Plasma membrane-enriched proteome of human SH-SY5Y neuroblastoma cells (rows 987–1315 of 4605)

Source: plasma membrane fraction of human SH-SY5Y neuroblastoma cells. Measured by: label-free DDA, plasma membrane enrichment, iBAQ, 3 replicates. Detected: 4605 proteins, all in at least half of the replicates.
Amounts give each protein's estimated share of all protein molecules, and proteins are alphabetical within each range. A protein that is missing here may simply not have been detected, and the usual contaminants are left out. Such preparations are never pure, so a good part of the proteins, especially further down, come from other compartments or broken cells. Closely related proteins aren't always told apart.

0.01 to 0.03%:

| symbol | accession | protein name | annotated in |
| --- | --- | --- | --- |
| ABHD12 | Q8N2K0 | Lysophosphatidylserine lipase ABHD12 | endoplasmic reticulum |
| ABHD17B | Q5VST6 | Alpha/beta hydrolase domain-containing protein 17B | cell membrane and recycling endosome membrane |
| ACLY | P53396 | ATP-citrate synthase | cytoplasm and cytosol |
| ACTB | P60709 | Actin, cytoplasmic 1 | cytoplasm and cytoskeleton |
| ADD1 | P35611 | Alpha-adducin | cytoplasm and cytoskeleton |
| ADPGK | Q9BRR6 | ADP-dependent glucokinase | secreted |
| AGPAT1 | Q99943 | 1-acyl-sn-glycerol-3-phosphate acyltransferase alpha | endoplasmic reticulum |
| AGPS | O00116 | Alkyldihydroxyacetonephosphate synthase, peroxisomal | peroxisome |
| AKR1B1 | P15121 | Aldo-keto reductase family 1 member B1 | cytoplasm |
| ALG5 | Q9Y673 | Dolichyl-phosphate beta-glucosyltransferase | endoplasmic reticulum |
| ANXA5 | P08758 | Annexin A5 |  |
| AP2A1 | O95782 | AP-2 complex subunit alpha-1 | cell membrane and membrane |
| AP2A2 | O94973 | AP-2 complex subunit alpha-2 | cell membrane and membrane |
| AP2M1 | Q96CW1 | AP-2 complex subunit mu | cell membrane and membrane |
| ARHGAP1 | Q07960 | Rho GTPase-activating protein 1 | cytoplasm |
| ARPC3 | O15145 | Actin-related protein 2/3 complex subunit 3 | cytoplasm and cytoskeleton |
| ATL1 | Q8WXF7 | Atlastin-1 | endoplasmic reticulum and Golgi |
| ATL2 | Q8NHH9 | Atlastin-2 | endoplasmic reticulum |
| ATP5MF | P56134 | ATP synthase F(0) complex subunit f, mitochondrial | mitochondrion |
| ATP6AP1 | Q15904 | V-type proton ATPase subunit S1 | endoplasmic reticulum and cytoplasmic vesicle |
| AUP1 | Q9Y679 | Lipid droplet-regulating VLDL assembly factor AUP1 | endoplasmic reticulum and lipid droplet |
| B3GAT3 | O94766 | Galactosylgalactosylxylosylprotein 3-beta-glucuronosyltransferase 3 | Golgi |
| BAG2 | O95816 | BAG family molecular chaperone regulator 2 |  |
| BCAP29 | Q9UHQ4 | B-cell receptor-associated protein 29 | endoplasmic reticulum |
| BCL2L12 | Q9HB09 | Bcl-2-like protein 12 |  |
| BORCS7 | Q96B45 | BLOC-1-related complex subunit 7 | lysosome |
| BUB3 | O43684 | Mitotic checkpoint protein BUB3 | nucleus and chromosome |
| CADM4 | Q8NFZ8 | Cell adhesion molecule 4 | membrane |
| CALD1 | Q05682 | Caldesmon | cytoplasm and cytoskeleton |
| CAPZB | P47756 | F-actin-capping protein subunit beta | cytoplasm and cytoskeleton |
| CD276 | Q5ZPR3 | CD276 antigen | membrane |
| CD58 | P19256 | Lymphocyte function-associated antigen 3 | cell membrane |
| CDC37 | Q16543 | Hsp90 co-chaperone Cdc37 | cytoplasm |
| CDS2 | O95674 | Phosphatidate cytidylyltransferase 2 | endoplasmic reticulum |
| CERS6 | Q6ZMG9 | Ceramide synthase 6 | endoplasmic reticulum |
| CHLSN | Q9BRJ6 | Protein cholesin | secreted |
| CHMP5 | Q9NZZ3 | Charged multivesicular body protein 5 | cytoplasm and cytosol |
| CHRM2 | P08172 | Muscarinic acetylcholine receptor M2 | cell membrane and postsynaptic cell membrane |
| CLINT1 | Q14677 | Clathrin interactor 1 | cytoplasm and perinuclear region |
| CNTFR | P26992 | Ciliary neurotrophic factor receptor subunit alpha | cell membrane |
| COPZ1 | P61923 | Coatomer subunit zeta-1 | cytoplasm and Golgi |
| CORO1C | Q9ULV4 | Coronin-1C | cell membrane and cell projection |
| COX6C | P09669 | Cytochrome c oxidase subunit 6C | mitochondrion |
| COX7C | P15954 | Cytochrome c oxidase subunit 7C, mitochondrial | mitochondrion |
| CPNE3 | O75131 | Copine-3 | nucleus and cytoplasm |
| CSNK1G3 | Q9Y6M4 | Casein kinase I isoform gamma-3 | cytoplasm |
| CSNK2A1/CSNK2A3 | P68400 | Casein kinase II subunit alpha | nucleus |
| CSNK2B | P67870 | Casein kinase II subunit beta | nucleus |
| CYB5R1 | Q9UHQ9 | NADH-cytochrome b5 reductase 1 | membrane |
| CYBC1 | Q9BQA9 | Cytochrome b-245 chaperone 1 | endoplasmic reticulum |
| CYP20A1 | Q6UW02 | Cytochrome P450 20A1 | membrane |
| DCAKD | Q8WVC6 | Dephospho-CoA kinase domain-containing protein |  |
| DCTN2 | Q13561 | Dynactin subunit 2 | cytoplasm and cytoskeleton |
| DDX3X | O00571 | ATP-dependent RNA helicase DDX3X | cell membrane and nucleus |
| DHCR24 | Q15392 | Delta(24)-sterol reductase | endoplasmic reticulum and Golgi |
| DNAJC9 | Q8WXX5 | DnaJ homolog subfamily C member 9 | nucleus and cytoplasm |
| DPYSL5 | Q9BPU6 | Dihydropyrimidinase-related protein 5 | cytoplasm |
| DRAM2 | Q6UX65 | DNA damage-regulated autophagy modulator protein 2 | lysosome and photoreceptor inner segment |
| DYNLRB1/DYNLRB2 | Q9NP97 | Dynein light chain roadblock-type 1 | cytoplasm and cytoskeleton |
| ECE1 | P42892 | Endothelin-converting enzyme 1 | cell membrane |
| EFTUD2 | Q15029 | 116 kDa U5 small nuclear ribonucleoprotein component | nucleus |
| EIF1 | P41567 | Eukaryotic translation initiation factor 1 | cytoplasm |
| EIF2S1 | P05198 | Eukaryotic translation initiation factor 2 subunit 1 | cytoplasm and stress granule |
| EIF2S3/EIF2S3B | P41091 | Eukaryotic translation initiation factor 2 subunit 3 | cytoplasm and cytosol |
| EIF3F | O00303 | Eukaryotic translation initiation factor 3 subunit F | cytoplasm |
| EIF3I | Q13347 | Eukaryotic translation initiation factor 3 subunit I | cytoplasm |
| ELAVL1 | Q15717 | ELAV-like protein 1 | cytoplasm and nucleus |
| EMC7 | Q9NPA0 | Endoplasmic reticulum membrane protein complex subunit 7 | endoplasmic reticulum |
| EPHB4 | P54760 | Ephrin type-B receptor 4 | cell membrane |
| EPRS1 | P07814 | Bifunctional glutamate/proline--tRNA ligase | cytoplasm and cytosol |
| ESYT2 | A0FGR8 | Extended synaptotagmin-2 | cell membrane and endoplasmic reticulum |
| EVA1B | Q9NVM1 | Protein eva-1 homolog B | membrane |
| FAM177A1 | Q8N128 | Protein FAM177A1 |  |
| FHL1 | Q13642 | Four and a half LIM domains protein 1 | cytoplasm and nucleus |
| GAA | P10253 | Lysosomal alpha-glucosidase | lysosome |
| GABARAPL2 | P60520 | Gamma-aminobutyric acid receptor-associated protein-like 2 | cytoplasmic vesicle and autophagosome |
| GART | P22102 | Trifunctional purine biosynthetic protein adenosine-3 |  |
| GJC1 | P36383 | Gap junction gamma-1 protein | cell membrane and cell junction |
| GNAZ | P19086 | Guanine nucleotide-binding protein G(z) subunit alpha | membrane |
| GNG7 | O60262 | Guanine nucleotide-binding protein G(I)/G(S)/G(O) subunit gamma-7 | cell membrane |
| GOLM1 | Q8NBJ4 | Golgi membrane protein 1 | Golgi |
| GPX8 | Q8TED1 | Probable glutathione peroxidase 8 | membrane |
| GRB2 | P62993 | Growth factor receptor-bound protein 2 | nucleus and cytoplasm |
| HDGF | P51858 | Hepatoma-derived growth factor | nucleus and cytoplasm |
| HEXB | P07686 | Beta-hexosaminidase subunit beta | lysosome and cytoplasmic vesicle |
| HIGD1A | Q9Y241 | HIG1 domain family member 1A, mitochondrial | mitochondrion |
| HS2ST1 | Q7LGA3 | Heparan sulfate 2-O-sulfotransferase 1 | Golgi |
| HSPA4 | P34932 | Heat shock 70 kDa protein 4 | cytoplasm |
| IARS1 | P41252 | Isoleucine--tRNA ligase, cytoplasmic | cytoplasm and cytosol |
| IGF2BP3 | O00425 | Insulin-like growth factor 2 mRNA-binding protein 3 | nucleus and cytoplasm |
| IGFBP2 | P18065 | Insulin-like growth factor-binding protein 2 | secreted |
| IGSF8 | Q969P0 | Immunoglobulin superfamily member 8 | cell membrane |
| IKBIP | Q70UQ0 | Inhibitor of nuclear factor kappa-B kinase-interacting protein | endoplasmic reticulum |
| IPO7 | O95373 | Importin-7 | cytoplasm and nucleus |
| ITFG1 | Q8TB96 | T-cell immunomodulatory protein | secreted and membrane |
| JPT1 | Q9UK76 | Jupiter microtubule associated homolog 1 | nucleus and cytoplasm |
| KLC1 | Q07866 | Kinesin light chain 1 | cell projection and growth cone |
| LAMB1 | P07942 | Laminin subunit beta-1 | secreted and extracellular space |
| LANCL1 | O43813 | Glutathione S-transferase LANCL1 | cytoplasm and cell membrane |
| LCLAT1 | Q6UWP7 | Lysocardiolipin acyltransferase 1 | endoplasmic reticulum |
| LDAH | Q9H6V9 | Lipid droplet-associated hydrolase | lipid droplet and endoplasmic reticulum |
| LRPPRC | P42704 | Leucine-rich PPR motif-containing protein, mitochondrial | mitochondrion and nucleus |
| LSM5 | Q9Y4Y9 | U6 snRNA-associated Sm-like protein LSm5 | nucleus |
| LSS | P48449 | Lanosterol synthase | endoplasmic reticulum |
| MACROH2A1 | O75367 | Core histone macro-H2A.1 | nucleus and chromosome |
| MAGT1 | Q9H0U3 | Dolichyl-diphosphooligosaccharide--protein glycosyltransferase subunit MAGT1 | cell membrane and endoplasmic reticulum |
| MAPRE1 | Q15691 | Microtubule-associated protein RP/EB family member 1 | cytoplasm and cytoskeleton |
| MAT2A | P31153 | S-adenosylmethionine synthase isoform type-2 |  |
| MAVS | Q7Z434 | Mitochondrial antiviral-signaling protein | mitochondrion and peroxisome |
| MCAM | P43121 | Cell surface glycoprotein MUC18 | membrane |
| MFF | Q9GZY8 | Mitochondrial fission factor | mitochondrion and peroxisome |
| MICOS13 | Q5XKP0 | MICOS complex subunit MIC13 | mitochondrion |
| MMGT1 | Q8N4V1 | ER membrane protein complex subunit 5 | endoplasmic reticulum and Golgi |
| MOB1A/MOB1B | Q9H8S9 | MOB kinase activator 1A |  |
| MTARC1 | Q5VT66 | Mitochondrial amidoxime-reducing component 1 | mitochondrion and membrane |
| MTHFD1 | P11586 | C-1-tetrahydrofolate synthase, cytoplasmic | cytoplasm |
| MYDGF | Q969H8 | Myeloid-derived growth factor | secreted and endoplasmic reticulum |
| NDUFA11 | Q86Y39 | NADH dehydrogenase [ubiquinone] 1 alpha subcomplex subunit 11 | mitochondrion |
| NDUFA3 | O95167 | NADH dehydrogenase [ubiquinone] 1 alpha subcomplex subunit 3 | mitochondrion |
| NDUFB4 | O95168 | NADH dehydrogenase [ubiquinone] 1 beta subcomplex subunit 4 | mitochondrion |
| NDUFB5 | O43674 | NADH dehydrogenase [ubiquinone] 1 beta subcomplex subunit 5, mitochondrial | mitochondrion |
| NDUFS1 | P28331 | NADH-ubiquinone oxidoreductase 75 kDa subunit, mitochondrial | mitochondrion |
| NDUFS2 | O75306 | NADH dehydrogenase [ubiquinone] iron-sulfur protein 2, mitochondrial | mitochondrion |
| NDUFS8 | O00217 | NADH dehydrogenase [ubiquinone] iron-sulfur protein 8, mitochondrial | mitochondrion |
| NDUFV1 | P49821 | NADH dehydrogenase [ubiquinone] flavoprotein 1, mitochondrial | mitochondrion |
| NEDD8 | Q15843 | Ubiquitin-like protein NEDD8 | nucleus |
| NUDC | Q9Y266 | Nuclear migration protein nudC | cytoplasm and cytoskeleton |
| ODR4 | Q5SWX8 | Protein odr-4 homolog | membrane |
| ORMDL3 | Q8N138 | ORM1-like protein 3 | endoplasmic reticulum |
| PDAP1 | Q13442 | 28 kDa heat- and acid-stable phosphoprotein |  |
| PDCD6 | O75340 | Programmed cell death protein 6 | endoplasmic reticulum and cytoplasmic vesicle |
| PFDN2 | Q9UHV9 | Prefoldin subunit 2 | nucleus and cytoplasm |
| PITPNB | P48739 | Phosphatidylinositol transfer protein beta isoform | Golgi and endoplasmic reticulum |
| PLBD2 | Q8NHP8 | Putative phospholipase B-like 2 | lysosome |
| PLOD1 | Q02809 | Procollagen-lysine,2-oxoglutarate 5-dioxygenase 1 | rough endoplasmic reticulum membrane |
| POFUT1 | Q9H488 | GDP-fucose protein O-fucosyltransferase 1 | endoplasmic reticulum |
| PPP1CC | P36873 | Serine/threonine-protein phosphatase PP1-gamma catalytic subunit | cytoplasm and nucleus |
| PPP2R5E | Q16537 | Serine/threonine-protein phosphatase 2A 56 kDa regulatory subunit epsilon isoform | cytoplasm |
| PRDX5 | P30044 | Peroxiredoxin-5, mitochondrial | mitochondrion and cytoplasm |
| PREB | Q9HCU5 | Guanine nucleotide-exchange factor SEC12 | endoplasmic reticulum and nucleus |
| PSMA2 | P25787 | Proteasome subunit alpha type-2 | cytoplasm and nucleus |
| PSMB1 | P20618 | Proteasome subunit beta type-1 | cytoplasm and nucleus |
| PSMB2 | P49721 | Proteasome subunit beta type-2 | cytoplasm and nucleus |
| PSMC2 | P35998 | 26S proteasome regulatory subunit 7 | cytoplasm |
| PSMC5 | P62195 | 26S proteasome regulatory subunit 8 | cytoplasm and nucleus |
| PSMC6 | P62333 | 26S proteasome regulatory subunit 10B | cytoplasm and nucleus |
| PSMD11 | O00231 | 26S proteasome non-ATPase regulatory subunit 11 | nucleus and cytoplasm |
| PSME3 | P61289 | Proteasome activator complex subunit 3 | nucleus and cytoplasm |
| PTP4A1 | Q93096 | Protein tyrosine phosphatase type IVA 1 | cell membrane and early endosome |
| QSOX2 | Q6ZRP7 | Sulfhydryl oxidase 2 | membrane and secreted |
| RAB11B | Q15907 | Ras-related protein Rab-11B | recycling endosome membrane and cytoplasmic vesicle |
| RAB23 | Q9ULC3 | Ras-related protein Rab-23 | cell membrane and cytoplasm |
| RAB32 | Q13637 | Ras-related protein Rab-32 | mitochondrion and cytoplasmic vesicle |
| RAB33B | Q9H082 | Ras-related protein Rab-33B | Golgi and preautophagosomal structure membrane |
| RAB3A | P20336 | Ras-related protein Rab-3A | cytoplasm and cytosol |
| RDH14 | Q9HBH5 | Retinol dehydrogenase 14 |  |
| RELL1 | Q8IUW5 | RELT-like protein 1 | cell membrane |
| RHBDD2 | Q6NTF9 | Rhomboid domain-containing protein 2 | Golgi |
| RNF150 | Q9ULK6 | RING finger protein 150 | membrane |
| RRAS | P10301 | Ras-related protein R-Ras | cell membrane |
| RRAS2 | P62070 | Ras-related protein R-Ras2 | cell membrane and Golgi |
| RSPRY1 | Q96DX4 | RING finger and SPRY domain-containing protein 1 | secreted |
| RTCB | Q9Y3I0 | RNA-splicing ligase RtcB homolog | nucleus and cytoplasm |
| RTN3 | O95197 | Reticulon-3 | endoplasmic reticulum and Golgi |
| SCD | O00767 | Stearoyl-CoA desaturase | endoplasmic reticulum |
| SDF2 | Q99470 | Stromal cell-derived factor 2 | secreted |
| SDF2L1 | Q9HCN8 | Stromal cell-derived factor 2-like protein 1 | endoplasmic reticulum |
| SDHB | P21912 | Succinate dehydrogenase [ubiquinone] iron-sulfur subunit, mitochondrial | mitochondrion |
| SEC13 | P55735 | Protein SEC13 homolog | cytoplasmic vesicle and copii-coated vesicle membrane |
| SEC62 | Q99442 | Translocation protein SEC62 | endoplasmic reticulum |
| SELENOF | O60613 | Selenoprotein F | endoplasmic reticulum |
| SEPTIN6 | Q14141 | Septin-6 | cytoplasm and cytoskeleton |
| SH3BGRL3 | Q9H299 | SH3 domain-binding glutamic acid-rich-like protein 3 | cytoplasm and cytosol |
| SHOC2 | Q9UQ13 | Leucine-rich repeat protein SHOC-2 | cytoplasm and nucleus |
| SLC11A2 | P49281 | Natural resistance-associated macrophage protein 2 | early endosome membrane and apical cell membrane |
| SLC25A10 | Q9UBX3 | Mitochondrial dicarboxylate carrier | mitochondrion |
| SLC25A22 | Q9H936 | Mitochondrial glutamate carrier 1 | mitochondrion |
| SLC25A4 | P12235 | ADP/ATP translocase 1 | mitochondrion and membrane |
| SLC30A7 | Q8NEW0 | Zinc transporter 7 | Golgi and cytoplasmic vesicle |
| SLC35E1 | Q96K37 | Solute carrier family 35 member E1 | membrane |
| SLC38A9 | Q8NBW4 | Neutral amino acid transporter 9 | lysosome and late endosome membrane |
| SLITRK6 | Q9H5Y7 | SLIT and NTRK-like protein 6 | cell membrane |
| SNAPIN | O95295 | SNARE-associated protein Snapin | membrane and cytoplasm |
| SNU13 | P55769 | NHP2-like protein 1 | nucleus and nucleolus |
| SRI | P30626 | Sorcin | cytoplasm and sarcoplasmic reticulum membrane |
| SRPRA | P08240 | Signal recognition particle receptor subunit alpha | endoplasmic reticulum |
| SSBP1 | Q04837 | Single-stranded DNA-binding protein, mitochondrial | mitochondrion |
| STT3B | Q8TCJ2 | Dolichyl-diphosphooligosaccharide--protein glycosyltransferase subunit STT3B | endoplasmic reticulum |
| SYT11 | Q9BT88 | Synaptotagmin-11 | cytoplasmic vesicle membrane and perikaryon |
| SYT2 | Q8N9I0 | Synaptotagmin-2 | cytoplasmic vesicle and secretory vesicle |
| TENM3 | Q9P273 | Teneurin-3 | cell membrane and cell projection |
| TGOLN2 | O43493 | Trans-Golgi network integral membrane protein 2 | cell membrane and Golgi |
| TIPRL | O75663 | TIP41-like protein | cytoplasm |
| TLN1 | Q9Y490 | Talin-1 | cell projection and ruffle membrane |
| TMCO1 | Q9UM00 | Calcium load-activated calcium channel | endoplasmic reticulum and Golgi |
| TMEM128 | Q5BJH2 | Transmembrane protein 128 | membrane |
| TMEM14C | Q9P0S9 | Transmembrane protein 14C | mitochondrion |
| TMEM205 | Q6UW68 | Transmembrane protein 205 | membrane |
| TMEM50A | O95807 | Transmembrane protein 50A | membrane |
| TMIGD2 | Q96BF3 | Transmembrane and immunoglobulin domain-containing protein 2 | cell membrane |
| TMTC3 | Q6ZXV5 | Protein O-mannosyl-transferase TMTC3 | membrane and endoplasmic reticulum |
| TMX3 | Q96JJ7 | Protein disulfide-isomerase TMX3 | endoplasmic reticulum |
| TPM1 | P09493 | Tropomyosin alpha-1 chain | cytoplasm and cytoskeleton |
| TPP1 | O14773 | Tripeptidyl-peptidase 1 | lysosome and melanosome |
| TRAP1 | Q12931 | Heat shock protein 75 kDa, mitochondrial | mitochondrion |
| TSG101 | Q99816 | Tumor susceptibility gene 101 protein | cytoplasm and early endosome membrane |
| TSPAN14 | Q8NG11 | Tetraspanin-14 | cell membrane |
| TSPAN15 | O95858 | Tetraspanin-15 | cell membrane and late endosome membrane |
| TSPAN31 | Q12999 | Tetraspanin-31 | membrane |
| TUBG1/TUBG2 | P23258 | Tubulin gamma-1 chain | cytoplasm and cytoskeleton |
| UBA1 | P22314 | Ubiquitin-like modifier-activating enzyme 1 | cytoplasm and mitochondrion |
| UBQLN1 | Q9UMX0 | Ubiquilin-1 | cytoplasm and nucleus |
| UBXN4 | Q92575 | UBX domain-containing protein 4 | endoplasmic reticulum and nucleus |
| VBP1 | P61758 | Prefoldin subunit 3 | cytoplasm and nucleus |
| VGF | O15240 | Neurosecretory protein VGF | secreted and cytoplasmic vesicle |
| VTI1A | Q96AJ9 | Vesicle transport through interaction with t-SNAREs homolog 1A | cytoplasmic vesicle and Golgi |
| WDFY1 | Q8IWB7 | WD repeat and FYVE domain-containing protein 1 | early endosome |
| WLS | Q5T9L3 | Protein wntless homolog | Golgi and cytoplasmic vesicle membrane |
| XPO1 | O14980 | Exportin-1 | cytoplasm and nucleus |
| YES1 | P07947 | Tyrosine-protein kinase Yes | cell membrane and cytoplasm |
| YIPF3 | Q9GZM5 | Protein YIPF3 | cell membrane and cytoplasm |
| YIPF6 | Q96EC8 | Protein YIPF6 | Golgi |

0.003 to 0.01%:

| symbol | protein id | protein | annotated in |
| --- | --- | --- | --- |
| ABCC4 | O15439 | ATP-binding cassette sub-family C member 4 | basolateral cell membrane and apical cell membrane |
| ABCE1 | P61221 | ATP-binding cassette sub-family E member 1 | cytoplasm and mitochondrion |
| AIMP1 | Q12904 | Aminoacyl tRNA synthase complex-interacting multifunctional protein 1 | nucleus and cytoplasm |
| AP1B1 | Q10567 | AP-1 complex subunit beta-1 | Golgi and cytoplasmic vesicle |
| AP2S1 | P53680 | AP-2 complex subunit sigma | cell membrane and membrane |
| APEX1 | P27695 | DNA repair nuclease/redox regulator APEX1 | nucleus and nucleolus |
| ASNS | P08243 | Asparagine synthetase [glutamine-hydrolyzing] |  |
| ATP11A | P98196 | Phospholipid-transporting ATPase IH | cell membrane and early endosome |
| BTF3 | P20290 | Transcription factor BTF3 | cytoplasm and nucleus |
| CARHSP1 | Q9Y2V2 | Calcium-regulated heat-stable protein 1 | cytoplasm and p-body |
| CDK5RAP3 | Q96JB5 | CDK5 regulatory subunit-associated protein 3 | endoplasmic reticulum and cytoplasm |
| CHMP1A | Q9HD42 | Charged multivesicular body protein 1a | cytoplasm and endosome membrane |
| CLCC1 | Q96S66 | Chloride channel CLIC-like protein 1 | endoplasmic reticulum |
| CLIC1 | O00299 | Chloride intracellular channel protein 1 | nucleus and cytoplasm |
| CLPTM1 | O96005 | Putative lipid scramblase CLPTM1 | membrane |
| CMC2 | Q9NRP2 | COX assembly mitochondrial protein 2 homolog | mitochondrion |
| CNNM3 | Q8NE01 | Metal transporter CNNM3 | cell membrane |
| CNNM4 | Q6P4Q7 | Metal transporter CNNM4 | cell membrane |
| COPE | O14579 | Coatomer subunit epsilon | cytoplasm and Golgi |
| CXADR | P78310 | Coxsackievirus and adenovirus receptor | cell membrane and basolateral cell membrane |
| DARS1 | P14868 | Aspartate--tRNA ligase, cytoplasmic | cytoplasm and cytosol |
| DDX39B | Q13838 | Spliceosome RNA helicase DDX39B | nucleus and cytoplasm |
| DERL1 | Q9BUN8 | Derlin-1 | endoplasmic reticulum |
| DHODH | Q02127 | Dihydroorotate dehydrogenase (quinone), mitochondrial | mitochondrion |
| DNAJC11 | Q9NVH1 | DnaJ homolog subfamily C member 11 | mitochondrion |
| DPY19L1 | Q2PZI1 | Protein C-mannosyl-transferase DPY19L1 | endoplasmic reticulum |
| EIF3E | P60228 | Eukaryotic translation initiation factor 3 subunit E | cytoplasm and nucleus |
| ELOVL5 | Q9NYP7 | Very long chain fatty acid elongase 5 | endoplasmic reticulum and cell projection |
| ENO2 | P09104 | Gamma-enolase | cytoplasm and cell membrane |
| ERBIN | Q96RT1 | Erbin | cell junction and hemidesmosome |
| FBL | P22087 | rRNA 2'-O-methyltransferase fibrillarin | nucleus and nucleolus |
| FDFT1 | P37268 | Squalene synthase | endoplasmic reticulum |
| FDPS | P14324 | Farnesyl pyrophosphate synthase | cytoplasm |
| FKBP4 | Q02790 | Peptidyl-prolyl cis-trans isomerase FKBP4 | cytoplasm and cytosol |
| FKBP7 | Q9Y680 | Peptidyl-prolyl cis-trans isomerase FKBP7 | endoplasmic reticulum |
| FNDC3A | Q9Y2H6 | Fibronectin type-III domain-containing protein 3A | Golgi |
| FXYD6 | Q9H0Q3 | FXYD domain-containing ion transport regulator 6 | cell membrane |
| FYN | P06241 | Tyrosine-protein kinase Fyn | cytoplasm and nucleus |
| FZD2 | Q14332 | Frizzled-2 | membrane and cell membrane |
| GAR1 | Q9NY12 | H/ACA ribonucleoprotein complex subunit 1 | nucleus and nucleolus |
| GCN1 | Q92616 | Stalled ribosome sensor GCN1 | cytoplasm |
| HADH | Q16836 | Hydroxyacyl-coenzyme A dehydrogenase, mitochondrial | mitochondrion |
| HMGN2/HMGN3 | P05204 | Non-histone chromosomal protein HMG-17 | nucleus and cytoplasm |
| HPCAL1 | P37235 | Hippocalcin-like protein 1 | membrane |
| ICMT | O60725 | Protein-S-isoprenylcysteine O-methyltransferase | endoplasmic reticulum |
| IMPDH2 | P12268 | Inosine-5'-monophosphate dehydrogenase 2 | cytoplasm and nucleus |
| IQGAP1 | P46940 | Ras GTPase-activating-like protein IQGAP1 | cell membrane and nucleus |
| KARS1 | Q15046 | Lysine--tRNA ligase | cytoplasm and cytosol |
| LGR5 | O75473 | Leucine-rich repeat-containing G-protein coupled receptor 5 | cell membrane and Golgi |
| LHFPL2 | Q6ZUX7 | LHFPL tetraspan subfamily member 2 protein | membrane |
| LMBRD1 | Q9NUN5 | Lysosomal cobalamin transport escort protein LMBD1 | endoplasmic reticulum and lysosome |
| LRPAP1 | P30533 | Alpha-2-macroglobulin receptor-associated protein | rough endoplasmic reticulum lumen and endoplasmic reticulum |
| MAGOH | P61326 | Protein mago nashi homolog | nucleus and cytoplasm |
| MAP4 | P27816 | Microtubule-associated protein 4 | cytoplasm and cytoskeleton |
| MBLAC2 | Q68D91 | Acyl-coenzyme A thioesterase MBLAC2 | endoplasmic reticulum and cell membrane |
| MCOLN1 | Q9GZU1 | Mucolipin-1 | late endosome membrane and lysosome |
| MFSD1 | Q9H3U5 | Lysosomal dipeptide transporter MFSD1 | lysosome |
| NAP1L4 | Q99733 | Nucleosome assembly protein 1-like 4 | nucleus and cytoplasm |
| NDUFA9 | Q16795 | NADH dehydrogenase [ubiquinone] 1 alpha subcomplex subunit 9, mitochondrial | mitochondrion |
| NME4 | O00746 | Nucleoside diphosphate kinase, mitochondrial | mitochondrion |
| NOP58 | Q9Y2X3 | Nucleolar protein 58 | nucleus and nucleolus |
| NUDT5 | Q9UKK9 | ADP-sugar pyrophosphatase | nucleus |
| OTUB1 | Q96FW1 | Ubiquitin thioesterase OTUB1 | cytoplasm |
| OXSR1 | O95747 | Serine/threonine-protein kinase OSR1 | cytoplasm |
| P3H1 | Q32P28 | Prolyl 3-hydroxylase 1 | endoplasmic reticulum and secreted |
| PAM16 | Q9Y3D7 | Mitochondrial import inner membrane translocase subunit TIM16 | mitochondrion |
| PEX11B | O96011 | Peroxisomal membrane protein 11B | peroxisome |
| PFDN4 | Q9NQP4 | Prefoldin subunit 4 | nucleus and cytoplasm |
| PFKM | P08237 | ATP-dependent 6-phosphofructokinase, muscle type | cytoplasm |
| PPP1CB | P62140 | Serine/threonine-protein phosphatase PP1-beta catalytic subunit | cytoplasm and nucleus |
| PPP1R14B | Q96C90 | Protein phosphatase 1 regulatory subunit 14B | cytoplasm |
| PRKAR1A | P10644 | cAMP-dependent protein kinase type I-alpha regulatory subunit | cell membrane |
| PSMC4 | P43686 | 26S proteasome regulatory subunit 6B | cytoplasm and nucleus |
| PSMD7 | P51665 | 26S proteasome non-ATPase regulatory subunit 7 |  |
| RAB22A | Q9UL26 | Ras-related protein Rab-22A | endosome membrane and cell membrane |
| RAB8B | Q92930 | Ras-related protein Rab-8B | cell membrane and cytoplasmic vesicle |
| RALY | Q9UKM9 | RNA-binding protein Raly | nucleus |
| RARS1 | P54136 | Arginine--tRNA ligase, cytoplasmic | cytoplasm and cytosol |
| RHOT1 | Q8IXI2 | Mitochondrial Rho GTPase 1 | mitochondrion |
| RPA3 | P35244 | Replication protein A 14 kDa subunit | nucleus |
| SARS1 | P49591 | Serine--tRNA ligase, cytoplasmic | cytoplasm and nucleus |
| SEMA4C | Q9C0C4 | Semaphorin-4C | postsynaptic density membrane and cytoplasmic vesicle |
| SEPTIN9 | Q9UHD8 | Septin-9 | cytoplasm and cytoskeleton |
| SERINC1 | Q9NRX5 | Serine incorporator 1 | endoplasmic reticulum |
| SLC15A4 | Q8N697 | Solute carrier family 15 member 4 | lysosome and endosome membrane |
| SLC29A1 | Q99808 | Equilibrative nucleoside transporter 1 | basolateral cell membrane and apical cell membrane |
| SLC52A2 | Q9HAB3 | Solute carrier family 52, riboflavin transporter, member 2 | cell membrane |
| SLC6A2 | P23975 | Sodium-dependent noradrenaline transporter | cell membrane and cell projection |
| SNRPD1 | P62314 | Small nuclear ribonucleoprotein Sm D1 | cytoplasm and cytosol |
| SNRPF | P62306 | Small nuclear ribonucleoprotein F | cytoplasm and cytosol |
| SOAT1 | P35610 | Sterol O-acyltransferase 1 | endoplasmic reticulum |
| SPTLC2 | O15270 | Serine palmitoyltransferase 2 | endoplasmic reticulum |
| STX1B | P61266 | Syntaxin-1B | membrane and nucleus |
| TAX1BP3 | O14907 | Tax1-binding protein 3 | cytoplasm and nucleus |
| TIMM22 | Q9Y584 | Mitochondrial import inner membrane translocase subunit Tim22 | mitochondrion |
| TMEM237 | Q96Q45 | Transmembrane protein 237 | membrane and cell projection |
| TPBG | Q13641 | Trophoblast glycoprotein | cell membrane |
| TPI1 | P60174 | Triosephosphate isomerase | cytoplasm |
| TPP2 | P29144 | Tripeptidyl-peptidase 2 | cytoplasm and nucleus |
| TVP23B | Q9NYZ1 | Golgi apparatus membrane protein TVP23 homolog B | membrane |
| UBE2V2 | Q15819 | Ubiquitin-conjugating enzyme E2 variant 2 |  |
| UFL1 | O94874 | E3 UFM1-protein ligase 1 | endoplasmic reticulum and cytoplasm |
| VEZT | Q9HBM0 | Vezatin | cell membrane and cell projection |
| VPS26B | Q4G0F5 | Vacuolar protein sorting-associated protein 26B | cytoplasm and membrane |
| WDR1 | O75083 | WD repeat-containing protein 1 | cytoplasm and cytoskeleton |
| YIPF2 | Q9BWQ6 | Protein YIPF2 | Golgi and late endosome membrane |
| YIPF4 | Q9BSR8 | Protein YIPF4 | Golgi |